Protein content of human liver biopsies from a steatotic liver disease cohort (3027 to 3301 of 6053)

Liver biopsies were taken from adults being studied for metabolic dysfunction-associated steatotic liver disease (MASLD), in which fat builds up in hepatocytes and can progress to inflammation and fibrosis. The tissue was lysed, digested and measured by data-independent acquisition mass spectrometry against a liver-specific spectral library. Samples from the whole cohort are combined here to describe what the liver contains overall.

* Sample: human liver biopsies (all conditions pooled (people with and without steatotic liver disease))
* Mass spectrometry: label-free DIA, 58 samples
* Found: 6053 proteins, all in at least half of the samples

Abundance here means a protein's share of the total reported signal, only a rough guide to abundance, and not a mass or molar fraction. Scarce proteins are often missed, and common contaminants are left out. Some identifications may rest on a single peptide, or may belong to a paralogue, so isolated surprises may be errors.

gene name	share (ppm)
PHF5A	23
HGS	23
EPPK1	22
ARMC1	22
RPS6KA3	22
EPHB4	22
NEDD8	22
SEPTIN10	22
NOLC1	22
UBAP2L	22
RBSN	22
FARSA	22
PTPRF	22
FCN3	22
ILKAP	22
LRRC40	22
HINT3	22
PBXIP1	22
MYOF	22
PSMG1	22
PIK3C2A	22
CDC42BPB	22
IFT27	22
HDGFL2	22
RBM3	22
CISD3	22
WDR7	22
MRPL22	22
RANBP2	22
LEMD2	22
CAD	22
STX12	22
TIMM23	22
CYP3A5	22
DGAT1	22
IL16	22
TNPO3	22
IGHV2-70D	22
FXYD1	22
PLXNB2	22
LDAH	22
UBA7	22
COPS7A	22
AGFG2	22
THYN1	22
SEC23IP	22
MNDA	22
ITSN2	22
PIK3AP1	22
TRAPPC10	22
FAM8A1	22
UBTF	22
EFHD1	22
USP19	22
VAMP5	22
DSC2	22
GLIPR2	22
COQ3	22
NAA15	22
PXN	22
LSM2	22
GLTPD2	22
ACTL6A	22
HEXA	22
NAA50	22
TIMM22	22
STX17	22
ANO1	22
SUPV3L1	22
MINPP1	22
DHFR	22
F11	22
SLC25A46	22
SCRN2	21
MRPL38	21
LLGL2	21
KLC4	21
MRPL19	21
KPNA6	21
TOMM22	21
TWF2	21
SLC27A3	21
FOXRED1	21
LSM4	21
PRPF3	21
TRAPPC5	21
TRAM1	21
MRPL9	21
MLIP	21
SLC13A5	21
JCHAIN	21
IGLV3-25	21
MRPL2	21
ASPN	21
PPP2CB	21
CCAR1	21
RAP1GDS1	21
PUF60	21
PLOD3	21
IKBKB	21
DR1	21
SERPINB8	21
HUWE1	21
TIMM13	21
NID2	21
SMC1A	21
WBP11	21
NECAP2	21
SMIM20	21
EMC2	21
TMX4	21
LCN2	21
MRPS17	21
AP3M1	21
RANBP3	21
PAWR	21
MTSS1	21
OR6N2	21
POMGNT2	21
TTPAL	21
SP100	21
F13A1	21
TMEM14C	21
HLA-F	21
MTA2	21
SF3A1	21
PCID2	21
ENSA	21
ATP6V1C1	21
RCC2	21
MT1F	21
RAB2B	21
NHP2	21
SEC23B	21
SLC33A1	21
ELP3	21
TRA2A	21
SPTA1	21
GIPC2	21
CREG1	21
SEL1L	21
RPS29	21
NMRK1	21
OXA1L	21
ABCF3	21
GOSR2	21
BAIAP2	21
ISG15	20
DNAJC25	20
GAR1	20
CSTF2	20
TRMT112	20
MTREX	20
F10	20
RAB33B	20
PRPF40A	20
MYH11	20
ISYNA1	20
UBAC2	20
ABCB8	20
DHX38	20
ELP1	20
DAP3	20
ALG12	20
RNF214	20
GPR89A/GPR89B	20
PIP4K2C	20
MRPS15	20
FMC1	20
FAM136A	20
TBC1D9B	20
PTMA	20
KIAA0319L	20
IGLV1-51	20
TMEM82	20
GRAMD4	20
TSTD1	20
VBP1	20
PEX5	20
EXOC3	20
PEX16	20
OS9	20
YIPF5	20
MAP7	20
EIF4EBP1	20
ERBB2	20
ERMP1	20
TAP2	20
BACC1	20
IGF2R	20
PPP3CB	20
RHOT2	20
CFAP20	20
NUDT4	20
PURB	20
RELA	20
ABCB10	20
NCK1	20
DYNC1LI2	20
SKIC3	20
HLA-DPA1	20
EPS15L1	20
DDX23	20
SLC19A3	20
SPG7	20
DNAJC9	20
IGKV3D-15	20
AGPS	20
CDK5	20
GNL1	20
DMD	20
IGHV3-49	20
MRPL11	20
VPS45	20
PEX3	20
OTULIN	20
TRAPPC1	20
MISP3	20
ATP6AP1	20
COMMD2	20
LIME1	20
SEH1L	20
CAMP	20
RNF170	20
GATD1	20
PLAA	20
MCM5	19
WBP2	19
MYO6	19
ADPRS	19
PIP4K2A	19
ADAR	19
PRPF31	19
PGGT1B	19
MYADM	19
ARL6IP4	19
MBOAT7	19
OGA	19
PHPT1	19
NFS1	19
PNPLA6	19
PPP3CA	19
CUL1	19
MRPS26	19
MFAP2	19
TRIOBP	19
MRPL45	19
TDP2	19
PYCR3	19
RANGAP1	19
MRPL49	19
AKAP12	19
VTI1B	19
HMBS	19
HLA-DPB1	19
SNX18	19
BNIP1	19
IREB2	19
MYO1D	19
RNF114	19
NUP35	19
TMEM179B	19
GTF2F2	19
PARP9	19
PPP2R5D	19
ZC3H15	19
FBXO38	19
FHIP2A	19
RABEPK	19
ATP11A	19
CENPV	19
CCDC25	19
COL12A1	19
PPP1R1A	19
DRG2	19